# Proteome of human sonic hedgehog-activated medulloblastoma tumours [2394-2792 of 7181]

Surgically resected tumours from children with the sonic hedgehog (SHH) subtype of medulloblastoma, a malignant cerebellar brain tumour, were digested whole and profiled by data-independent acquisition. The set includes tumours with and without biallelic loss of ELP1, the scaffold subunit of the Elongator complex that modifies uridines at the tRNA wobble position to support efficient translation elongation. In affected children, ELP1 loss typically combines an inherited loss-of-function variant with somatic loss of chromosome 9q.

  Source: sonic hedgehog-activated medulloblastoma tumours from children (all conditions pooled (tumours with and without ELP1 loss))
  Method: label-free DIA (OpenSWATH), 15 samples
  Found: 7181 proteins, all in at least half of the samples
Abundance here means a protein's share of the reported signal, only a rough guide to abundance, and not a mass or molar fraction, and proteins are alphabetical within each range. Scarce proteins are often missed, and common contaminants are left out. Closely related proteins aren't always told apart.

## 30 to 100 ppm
ABI2; ACAD8; ACTL6B; ACTR1B; AHCYL1; AK4; AKAP9; AP2S1; AP3M1; ARFGAP2; AS3MT; ASPSCR1; ATG4B; BRK1; BUD31; C9; CAVIN1; CBX8; CCDC47; CD14; CDK10; CHD8; CHGA.
CHORDC1; CLINT1; CNOT2; CPLX1; CPNE9; CPQ; CPT1A; CRABP1; CRLF3; CRNKL1; CSRP1; CTCF; CYB5R1; DBR1; DBT; DERA; DIAPH1; DPF2; DPP7; EHD2; EIF2B3; EIF4EBP1; ELP1.
ENTPD1; EPHX2; ERC1; EXOC6B; EXOC8; EXOSC8; FAF1; FAM162A; FKBP7; FN3KRP; FNTA; FXR2; GALNT2; GDAP1L1; GIGYF2; GNG12; GOLGA3; GRN; GRSF1; GSK3A; GTF2F1; GTF3C3; HMOX2.
HPF1; IBA57; IFT27; IGKV3-20; IGKV3D-11; IREB2; ITSN1; JUP; KDSR; LARS2; LZIC; MACROD1; MAN2B1; MAOB; MAP6; MAPK8IP3; MARCHF5; MFN2; MOB1B; MPG; MTCH1; NAA50; NARS2.
NAXD; NCDN; NDUFA11; NFASC; NFKB1; NRM; NUBP1; NUCB2; OSBPL8; PAPOLA; PAX6; PDIA5; PITPNA; PLCD1; PMS2; POLB; POLR2G; PON2; PPM1F; PPM1H; PPP2R2D; PPP4R2; PPP4R3A.
PRCP; PRPS2; PRR36; PRUNE1; PSPH; PTDSS2; PURA; PYCR2; PYM1; RAB35; RAB6B; RABEP1; RAI14; RBBP5; RBFOX2; RBM15B; RBPJ; RIOX1; RNASEH2C; RNF2; RNF20; ROCK2; RPL18.
RPL7; RPS23; RPS6KA5; RRP12; RRP9; SEC63; SH3GLB2; SMAD4; SMPD4; SNRPB2; SNRPD1; SNX5; SPCS2; ST6GAL2; STOM; STRN4; TCAF1; TEX10; TFIP11; TIMM9; TLE3; TMED9; TMEM33.
TMOD2; TOMM34; TP53I3; TRIP12; TUBB8; TUBG2; TWF1; UBASH3B; UBE2R2; UBE2Z; UBR5; USP48; UTRN; VPS25; VPS26B; WASHC4; WDR70; WTAP; ZC3HC1; ZMPSTE24; ZMYM4; ZW10.

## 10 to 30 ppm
ACAA1; ACADSB; ACY1; ADISSP; ADRM1; AGPAT5; AKAP13; ANK3; AP3S1; APBA2; ARID2; ARL1; ARL8A; ARMC10.
ARPC1B; ARPC5L; ARRB2; ATAD1; ATP4A; ATP6V1C1; BABAM1; BOD1L1; BPTF; C11orf68; C7; CAB39; CALB2; CAPG.
CBR3; CCDC50; CDC40; CIAO1; CLIC5; CLIP1; CLPP; CMIP; CNOT3; CNOT9; COL5A2; COQ5; CRTC1; CUL2.
DCK; DCTD; DCTN6; DCUN1D1; DDTL/DDT; DERL1; DIS3L2; EBF3; ECHDC1; EEFSEC; EFEMP1; ELMO2; ELMOD2; ENY2.
EPN1; EPS15; ERMP1; EXOSC1; FAM3C; FKBP9; FLAD1; FN3K; GALK1; GAPVD1; GAR1; GBA1; GPC2; GPKOW.
GPX7; GSTK1; GSTM5; GTF2B; HARS2; HINT3; HMGCL; HPCAL1; HSPA13; HYPK; IDE; IDH3B; IDI1; IGKV1D-33.
INF2; INPP4A; ITGAV; KGD4; KLC2; LAMTOR2; LAMTOR3; LGMN; LMAN2L; LRWD1; LSM12; LZTFL1; MAD1L1; MCAM.
MCFD2; METTL3; MFF; MIX23; MMP14; MPDU1; MRI1; MRPL39; MRPL44; MRPL50; MTFR1L; MTX1; MVD; MYO1A.
MYO5A; NBAS; NBN; NCALD; NCOR1; NCOR2; NDUFB1; NDUFS6; NEK9; NENF; NOP9; NOSIP; NRF1; NUDCD3.
NUDT1; NUDT16; NUDT4; OCIAD2; PAK1; PALM; PCK2; PCYT1B; PDCD10; PDCL3; PDE6D; PFKP; PGLYRP2; PGM2L1.
PI4KA; PIP4K2B; POGLUT1; PON1; PPIL3; PPOX; PPP6C; PRTFDC1; PTGES2; PTGR3; PUS7; PWP1; RAB5B; RAP1A.
RAP2A; RAP2B; RBBP9; RFC3; RGPD4; RHEB; RMDN3; RPL13; RPL6; RPS24; RPS29; RPS9; RUSF1; SBDS.
SBF1; SCAMP3; SCRN3; SDCBP; SDR39U1; SEC11A; SEC23B; SEPTIN8; SHPK; SLC16A1; SLC6A15; SNCB; SORT1; SRPK2.
STRN3; SUMF2; SUN1; TBC1D17; TBC1D5; TCEAL5; TCF12; TMED4; TMX3; TNS1; TOMM20; TPM2; TRIR; TRNT1.
TUBA4A; TYMS; U2AF1L4; UBE2L6; UNK; USP15; USP9Y; VAMP3; WAPL; WASF2; WASHC2C; WDR33; WDR36; WDR37.
WDR47; WDR81; ZC3H14; ZC3H15; ZIC1; ZMYM3.